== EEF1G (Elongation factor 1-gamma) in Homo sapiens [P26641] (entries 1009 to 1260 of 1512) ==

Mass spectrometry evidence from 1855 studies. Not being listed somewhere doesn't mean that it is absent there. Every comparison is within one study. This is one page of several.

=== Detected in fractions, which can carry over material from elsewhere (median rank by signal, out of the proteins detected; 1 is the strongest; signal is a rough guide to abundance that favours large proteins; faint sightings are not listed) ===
• naive pluripotent stem cells, chromatin [rank 120 of 5600 (1 study)]
• MIHA cells, extracellular vesicles [rank 70 of 1800 (1 study)]
• HEK293F cells, sucrose cushion pellet [rank 75 of 2000 (1 study)]
• MM.1S cells, cell surface [rank 91 of 2900 (1 study)]
• virions (Zaire ebolavirus with Homo sapiens) [rank 100 of 3300 (1 study)]
• H2228 cells, culture medium [rank 65 of 1300 (1 study)]
• MDA-MB-231 cells, sheddome supernatant [rank 83 of 2100 (1 study)]
• BEAS-2B cells, cytoplasm [rank 120 of 3800 (1 study)]
• U2OS cells, mitochondria-enriched membranes [rank 120 of 3900 (1 study)]
• HEK293 cells, exported nanoparticle-condensate complexes [rank 98 of 2500 (1 study)]
• RKO cells, culture medium [rank 92 of 2200 (1 study)]
• BxPC-3 cells, extracellular vesicles (Homo sapiens with Rattus norvegicus) [rank 62 of 960 (1 study)]
• H522 cells, culture medium [rank 71 of 1300 (1 study)]
• brain microvascular endothelial cells, culture medium [rank 83 of 1700 (1 study)]
• brain microvascular endothelial cells, extracellular vesicles [rank 80 of 1500 (3 studies, 75 to 130)]
• prostate cancer cells, culture medium [rank 120 of 3600 (2 studies, 100 to 150)]
• substantia nigra, neuromelanin granules [rank 87 of 1800 (1 study)]
• HEK293T cells, microsomes [rank 170 of 6400 (1 study)]
• HL-60 cells, SMA-resistant membranes [rank 79 of 1400 (1 study)]
• tumoroids, culture medium [rank 59 of 760 (1 study)]
• Jurkat cells, extracellular vesicles [rank 120 of 3100 (2 studies, 99 to 140)]
• iPSC-derived cardiac fibroblast matrix, decellularized extracellular matrix [rank 160 of 5700 (1 study)]
• Caco-2 cells, culture medium [rank 100 of 2100 (2 studies, 75 to 130)]
• HEK293T cells, gel filtration complex fractions [rank 87 of 1500 (1 study)]
• fetal cortex cerebroids, insoluble extracellular matrix fraction [rank 110 of 2500 (1 study)]
• engineered vascular tissue, ECM-enriched extract (guanidine) [rank 200 of 7800 (1 study)]
• JEG-3 cells, extracellular vesicles (Homo sapiens with Zika virus) [rank 92 of 1600 (1 study)]
• U2OS cells, microtubule-enriched residue [rank 120 of 2800 (1 study)]
• T47D cells, mitochondria [rank 100 of 2100 (1 study)]
• IMR-90 cells, insoluble fraction [rank 200 of 7300 (1 study)]
• colorectal cancer cell lines, culture medium [rank 150 of 4100 (1 study)]
• AMO-1 cells, cell surface [rank 120 of 2600 (3 studies, 55 to 200)]
• MT-2 cells, culture medium (Homo sapiens with human T-lymphotropic virus 1) [rank 68 of 830 (1 study)]
• HCT116 cells, extracellular vesicles [rank 84 of 1200 (2 studies, 53 to 110)]
• HEK293 cells, culture medium [rank 100 of 1900 (2 studies, 61 to 150)]
• fetal cortex cerebroids, cellular CHAPS-soluble fraction [rank 120 of 2700 (1 study)]
• MCF-7 cells, extracellular vesicles [rank 110 of 2000 (4 studies, 54 to 130)]
• COLO 205 cells, extracellular vesicles [rank 110 of 2100 (1 study)]
• T98G cells, culture medium [rank 51 of 450 (1 study)]
• pancreatic stellate cells, culture medium [rank 110 of 2100 (1 study)]
• U937 cells, culture medium [rank 110 of 2100 (1 study)]
• MDA-MB-231 cells, nucleus [rank 170 of 4600 (1 study)]
• induced pluripotent stem cells, culture medium [rank 98 of 1600 (1 study)]
• HNSCC cell lines, culture medium [rank 140 of 3000 (1 study)]
• NCCIT cells, membranes [rank 140 of 3400 (1 study)]
• kidney organoids, cellular fraction [rank 160 of 4100 (1 study)]
• glioblastoma cells, culture medium [rank 120 of 2300 (2 studies)]
• COLO 205 cells, culture medium [rank 120 of 2200 (1 study)]
• OE21 cells, culture medium [rank 90 of 1200 (1 study)]
• rhabdomyosarcoma cells, membranes [rank 170 of 4500 (1 study)]
• angular gyrus, Sarkosyl-soluble fraction [rank 170 of 4000 (1 study)]
• MDA-MB-231 cells, cell surface [rank 56 of 450 (1 study)]
• HEK293T cells, virus-like particles [rank 33 of 150 (1 study)]
• PC-3 cells, extracellular vesicles [rank 130 of 2300 (2 studies, 66 to 190)]
• HCT116 cells, membranes [rank 150 of 3100 (2 studies, 120 to 170)]
• cancer-associated myofibroblasts, culture medium [rank 87 of 1000 (1 study)]
• LoVo cells, extracellular vesicles [rank 120 of 2000 (1 study)]
• LN-18 cells, culture medium [rank 63 of 510 (1 study)]
• BJ fibroblasts, protein aggregates [rank 110 of 1500 (1 study)]
• HCT116 cells, culture medium [rank 140 of 2400 (2 studies, 66 to 210)]
• Huh7 cells, culture medium [rank 110 of 1400 (1 study)]
• Jurkat cells, nucleus [rank 120 of 1900 (1 study)]
• vascular smooth muscle cells, extracellular vesicles [rank 180 of 3900 (1 study)]
• RPMI 8226 cells, cell surface [rank 160 of 2900 (2 studies, 150 to 160)]
• Man-13 embryonic stem cells, culture medium [rank 140 of 2300 (1 study)]
• MDA-MB-231 cells, culture medium [rank 150 of 2700 (3 studies, 85 to 180)]
• SW480 cells, extracellular vesicles [rank 120 of 1600 (2 studies, 70 to 160)]
• iPSC-derived motor neurons, synaptosomes [rank 170 of 3300 (1 study)]
• HPDE cells, culture medium [rank 130 of 2000 (1 study)]
• fibroblasts, cytosol [rank 230 of 6100 (1 study)]
• HEK293T cells, polyG inclusions [rank 68 of 520 (1 study)]
• PANC-1 cells, culture medium [rank 140 of 2200 (2 studies)]
• MOLM-13 cells, mitochondria [rank 140 of 2100 (1 study)]
• keratinocytes, integrin adhesion complexes [rank 120 of 1500 (1 study)]
• pancreatic cancer stem cells, culture medium [rank 110 of 1400 (1 study)]
• A549 cells, cytosol [rank 47 of 240 (1 study)]
• breast cancer cell lines, culture medium [rank 120 of 1500 (1 study)]
• JEG-3 cells, extracellular vesicles [rank 120 of 1600 (1 study)]
• HT-29 cells, culture medium [rank 140 of 2200 (1 study)]
• DiFi cells, supermeres [rank 100 of 1100 (2 studies, 41 to 160)]
• H1703 cells, culture medium [rank 100 of 1100 (1 study)]
• 3D bone model, culture medium [rank 150 of 2300 (1 study)]
• 1411H cells, culture medium [rank 100 of 990 (1 study)]
• BxPC-3 cells, extracellular vesicles [rank 190 of 3600 (2 studies, 62 to 320)]
• fibroblasts, nucleus [rank 260 of 6600 (1 study)]
• HUVEC, extracellular matrix deposit [rank 130 of 1700 (1 study)]
• fibroblasts, cytosol (Homo sapiens with Murine respirovirus) [rank 240 of 5900 (1 study)]
• pancreatic cancer cells, culture medium [rank 120 of 1300 (1 study)]
• fibroblasts, nucleus (Homo sapiens with Murine respirovirus) [rank 260 of 6600 (1 study)]
• L363 cells, cell surface [rank 180 of 3000 (1 study)]
• A549 cells, cytosol (Homo sapiens with Influenza A virus) [rank 51 of 240 (1 study)]
• THP-1 cells, culture medium [rank 140 of 2000 (1 study)]
• iPSC-derived cortical neurons, insoluble fraction [rank 190 of 3200 (1 study)]
• cancer-associated fibroblasts, culture medium [rank 210 of 4100 (1 study)]
• MIA PaCa-2 cells, culture medium [rank 170 of 2500 (3 studies, 100 to 300)]
• DOK cells, migrasomes [rank 160 of 2300 (1 study)]
• HS-5 cells, culture medium [rank 150 of 1900 (1 study)]
• virions (Human betaherpesvirus 5 with Homo sapiens) [rank 160 of 2300 (2 studies, 120 to 200)]
• metastatic melanoma tissue, extracellular vesicles [rank 260 of 6000 (1 study)]
• 786-O cells, extracellular vesicles [rank 90 of 690 (1 study)]
• SW480 cells, culture medium [rank 210 of 3700 (2 studies, 94 to 320)]
• myoblasts, membranes [rank 190 of 3000 (1 study)]
• K562 cells, extracellular vesicles [rank 150 of 1700 (2 studies, 120 to 170)]
• Capan-2 cells, culture medium [rank 83 of 560 (1 study)]
• myotubes, culture medium [rank 180 of 2500 (1 study)]
• KBM-7 cells, chromatin [rank 210 of 3200 (1 study)]
• HT-29 cells, extracellular vesicles [rank 180 of 2300 (1 study)]
• LN-308 cells, culture medium [rank 120 of 1100 (1 study)]
• CD138+ myeloma plasma cells, cell surface [rank 83 of 510 (1 study)]
• IGR37 cells, insoluble secretome fraction [rank 75 of 420 (1 study)]
• Jurkat cells, SMA-resistant membranes [rank 140 of 1500 (1 study)]
• LoVo cells, culture medium [rank 170 of 2100 (1 study)]
• primary NK cells, extracellular vesicles [rank 160 of 1700 (1 study)]
• SW1573 cells, culture medium [rank 120 of 970 (1 study)]
• PLB-985 cells, extracellular vesicles [rank 150 of 1500 (1 study)]
• pancreatic cells, culture medium [rank 73 of 370 (1 study)]
• brain microvascular endothelial cells, extracellular vesicles (Homo sapiens with Escherichia coli) [rank 130 of 1200 (1 study)]
• MIA PaCa-2 cells, soluble fraction [rank 170 of 2000 (1 study)]
• U2OS cells, mitochondrial membranes [rank 230 of 3600 (1 study)]
• AGS cells, extracellular vesicles (Homo sapiens with Helicobacter pylori) [rank 150 of 1600 (1 study)]
• kidney organoids, extracellular matrix [rank 230 of 3500 (1 study)]
• MOLM-14 cells, extracellular vesicles [rank 200 of 2800 (1 study)]
• breast adipose tissue, extracellular vesicles [rank 180 of 2300 (1 study)]
• A549 cells, culture medium [rank 210 of 2900 (2 studies, 180 to 240)]
• U-87 MG cells, extracellular vesicles [rank 57 of 210 (1 study)]
• appendix, lysosome-enriched fraction [rank 180 of 2100 (1 study)]
• SUIT-2 cells, culture medium [rank 170 of 1900 (1 study)]
• WI-26 fibroblasts, culture medium [rank 180 of 2000 (1 study)]
• HCC4018 cells, culture medium [rank 150 of 1500 (1 study)]
• IMR-90 cells, lysosomes [rank 140 of 1300 (1 study)]
• ASC52telo cells, extracellular vesicles [rank 240 of 3700 (1 study)]
• SK-OV-3 cells, extracellular vesicles [rank 140 of 1200 (1 study)]
• AC16 cells, extracellular vesicles [rank 180 of 2000 (1 study)]
• H1650 cells, culture medium [rank 110 of 730 (1 study)]
• PLB-985 cells, extracellular vesicles (Homo sapiens with Aspergillus fumigatus) [rank 160 of 1500 (1 study)]
• retina, extracellular vesicles [rank 150 of 1300 (1 study)]
• HEK293 cells, nucleoplasm [rank 260 of 3700 (2 studies, 120 to 400)]
• BxPC-3 cells, culture medium [rank 220 of 2600 (1 study)]
• LS1034 cells, culture medium [rank 320 of 5700 (1 study)]
• CD4+ T cells, extracellular vesicles [rank 140 of 1000 (1 study)]
• bronchial epithelial cells, mucus [rank 270 of 4000 (1 study)]
• HEK293F cells, nucleus [rank 310 of 5100 (1 study)]
• HBEC3-KT cells, culture medium [rank 93 of 460 (1 study)]
• MT-2 cells, extracellular vesicles (Homo sapiens with human T-lymphotropic virus 1) [rank 100 of 570 (1 study)]
• MCF-12F cells, mitochondria [rank 200 of 2100 (1 study)]
• umbilical vein endothelial cells, mitochondria (Homo sapiens with Acinetobacter baumannii) [rank 230 of 2600 (1 study)]
• myeloma plasma cells, cell surface [rank 200 of 2000 (1 study)]
• dental pulp stem cells, culture medium [rank 220 of 2300 (1 study)]
• trophectoderm stem cells, extracellular vesicles [rank 220 of 2300 (1 study)]
• pancreatic ductal adenocarcinoma cells, secretome [rank 250 of 3100 (1 study)]
• endothelial cells, soluble fraction [rank 100 of 530 (1 study)]
• THP-1 macrophages, culture medium [rank 160 of 1200 (3 studies, 74 to 170)]
• HEK293 cells, chromatin [rank 310 of 4500 (1 study)]
• HepaRG cells, culture medium [rank 120 of 640 (1 study)]
• MDA-MB-231 cells, extracellular vesicles [rank 200 of 1800 (7 studies, 140 to 300)]
• coronary artery endothelial cells, nucleus [rank 160 of 1200 (1 study)]
• BV-173 cells, cell surface [rank 230 of 2500 (1 study)]
• Caco-2 cells, extracellular vesicles [rank 190 of 1700 (1 study)]
• neuroblastoma tumoroids, culture medium [rank 160 of 1200 (1 study)]
• MDA-MB-231 cells, membranes [rank 310 of 4300 (1 study)]
• HaCaT cells, culture medium [rank 160 of 1200 (2 studies, 86 to 240)]
• bronchoalveolar lavage fluid, depleted of abundant proteins [rank 200 of 1700 (1 study)]
• nasal epithelial cells, mucus [rank 300 of 4000 (1 study)]
• SW1353 cells, ribosomes [rank 92 of 360 (1 study)]
• A549 cells, nucleus [rank 200 of 1500 (1 study)]
• RPE1 cells, DNA-protein cross-links [rank 240 of 2200 (1 study)]
• NGP cells, plasma membrane [rank 370 of 5500 (1 study)]
• induced pluripotent stem cells, mitochondria-enriched membranes [rank 290 of 3300 (1 study)]
• H1299 cells, nuclear inclusions [rank 290 of 3300 (1 study)]
• K562 cells, lysosomes [rank 310 of 3700 (1 study)]
• angular gyrus, sarkosyl-insoluble fraction [rank 440 of 7500 (1 study)]
• HEK293T cells, extracellular vesicles [rank 250 of 2300 (4 studies, 160 to 340)]
• fibroblasts, culture medium [rank 190 of 1300 (1 study)]
• spinal cord, synaptoneurosomes [rank 380 of 5500 (1 study)]
• vascular smooth muscle cells, extracellular matrix [rank 110 of 480 (1 study)]
• lung, soluble fraction [rank 250 of 2300 (1 study)]
• T cells, extracellular vesicles [rank 120 of 560 (1 study)]
• U2OS cells, nucleus [rank 250 of 2300 (2 studies, 180 to 330)]
• amniotic epithelial cells, culture medium [rank 160 of 890 (1 study)]
• adipose-derived mesenchymal stromal cells, culture medium [rank 160 of 880 (3 studies, 130 to 170)]
• BEL-1 cells, cell surface [rank 260 of 2300 (1 study)]
• HPDE6-C7 cells, cell-derived extracellular matrix [rank 130 of 570 (1 study)]
• activated naive B cells, cytoplasm [rank 130 of 560 (1 study)]
• MDA-MB-231 cells, exosomes [rank 120 of 530 (1 study)]
• U2OS cells, SDS-insoluble fraction [rank 170 of 1000 (1 study)]
• cerebral cortex, synaptoneurosomes [rank 400 of 5400 (1 study)]
• MRC-5 cells, membranes [rank 240 of 1800 (2 studies, 150 to 320)]
• RPE-1 cells, cell-derived extracellular matrix [rank 190 of 1200 (1 study)]
• A549 cells, late endosomes (Homo sapiens with Influenza A virus) [rank 480 of 7200 (1 study)]
• SUP-B15 cells, cell surface [rank 280 of 2300 (1 study)]
• HEK293 cells, extracellular vesicles [rank 160 of 770 (1 study)]
• KOPN-8 cells, cell surface [rank 270 of 2100 (1 study)]
• keratinocytes, culture medium [rank 220 of 1400 (2 studies, 200 to 230)]
• iPSC-derived cardiomyocytes, culture medium [rank 230 of 1500 (1 study)]
• colorectal cancer organoids, culture medium [rank 350 of 3700 (1 study)]
• T-47D cells, extracellular vesicles [rank 160 of 690 (1 study)]
• blood plasma, extracellular vesicles [rank 260 of 1800 (5 studies, 200 to 690)]
• EBV B lymphoblastoid cells, cell surface [rank 310 of 2700 (1 study)]
• SH-SY5Y cells, extracellular neuromelanin-like granules [rank 260 of 1900 (1 study)]
• spinal microtissues, culture medium [rank 180 of 830 (1 study)]
• trophectoderm stem cells, nanovesicles [rank 280 of 2100 (1 study)]
• REH cells, cell surface [rank 300 of 2300 (1 study)]
• NCI-H358 tumoroids, extracellular matrix extract [rank 310 of 2500 (1 study)]
• RS4;11 cells, cell surface [rank 320 of 2600 (1 study)]
• HEK293T cells, culture medium [rank 240 of 1600 (1 study)]
• neutrophils, cytosol [rank 240 of 1500 (1 study)]
• N/TERT keratinocytes, culture medium [rank 170 of 740 (1 study)]
• liver, microsomes [rank 390 of 3800 (1 study)]
• platelets, secretome [rank 280 of 1900 (1 study)]
• A549 cells, early endosomes (Homo sapiens with Influenza A virus) [rank 540 of 7400 (1 study)]
• HEK293 cells, Sarkosyl-soluble fraction [rank 370 of 3300 (1 study)]
• breast fibroblasts, extracellular vesicles [rank 220 of 1100 (1 study)]
• MCF10A cells, extracellular vesicles [rank 250 of 1500 (2 studies, 240 to 270)]
• amniotic mesenchymal stem cells, culture medium [rank 200 of 970 (1 study)]
• RL95-2 cells, extracellular vesicles [rank 240 of 1400 (1 study)]
• NALM-6 cells, SMA-resistant membranes [rank 160 of 580 (1 study)]
• HepG2 cells, mitochondria [rank 270 of 1700 (1 study)]
• adipocytes, culture medium [rank 260 of 1600 (1 study)]
• HF-TERT fibroblasts, cell surface (Homo sapiens with human cytomegalovirus) [rank 270 of 1700 (1 study)]
• liver, low-speed pellet [rank 400 of 3600 (1 study)]
• placenta, extracellular matrix [rank 220 of 1100 (1 study)]
• HEK293 cells, nucleus [rank 230 of 1200 (1 study)]
• HCT116 cells, mitochondria [rank 350 of 2700 (1 study)]
• mesenchymal stem cells, culture medium [rank 210 of 950 (1 study)]
• HEK293 cells, mitochondria [rank 360 of 2900 (7 studies, 190 to 450)]
• AGS cells, extracellular vesicles [rank 260 of 1400 (1 study)]
• stomach, ultrafiltrate below 10 kDa [rank 280 of 1700 (1 study)]
• NCI-H2081 cells, culture medium [rank 260 of 1400 (1 study)]
• H69AR cells, membranes [rank 200 of 830 (1 study)]
• iPSC-derived astrocytes, extracellular vesicles (Homo sapiens with JC polyomavirus) [rank 410 of 3600 (1 study)]
• fetal cortex cerebroids, soluble ECM fraction [rank 360 of 2800 (1 study)]
• Huh7 cells, polysomes [rank 220 of 990 (1 study)]
• KE-37 cells, centrosomes [rank 380 of 3000 (1 study)]
• plasma cells, cell surface [rank 410 of 3500 (1 study)]
• K562 cells, SMA-resistant membranes [rank 190 of 710 (1 study)]
• HBEC34-KT cells, culture medium [rank 260 of 1400 (1 study)]
• placental mesenchymal stromal cells, extracellular vesicles [rank 210 of 880 (1 study)]
• liver, S9 fraction [rank 210 of 850 (1 study)]
• Huh7 cells, nucleus [rank 460 of 4200 (1 study)]
• HEK293 cells, polysome fractions 9-10 [rank 380 of 2900 (1 study)]
• NB-19 cells, culture medium [rank 200 of 750 (1 study)]
• trophectoderm stem cells, cell surface [rank 230 of 1000 (1 study)]
• stem cells from human exfoliated deciduous teeth, culture medium [rank 330 of 2100 (1 study)]
• KU812 cells, RNA-binding proteome [rank 270 of 1400 (1 study)]
• skin, cellular extract [rank 280 of 1500 (1 study)]
• HepG2 cells, culture medium [rank 240 of 1100 (1 study)]
• white matter, extracellular vesicles [rank 430 of 3500 (1 study)]
• monocyte-derived macrophages, cell surface [rank 220 of 890 (1 study)]
• ARH-77 cells, cell surface [rank 370 of 2500 (1 study)]
• Huh7 cells, polysomes (Homo sapiens with Zika virus) [rank 230 of 960 (1 study)]
• umbilical vein endothelial cells, mitochondria [rank 400 of 2900 (1 study)]
• circulating angiogenic cells, culture medium [rank 250 of 1100 (1 study)]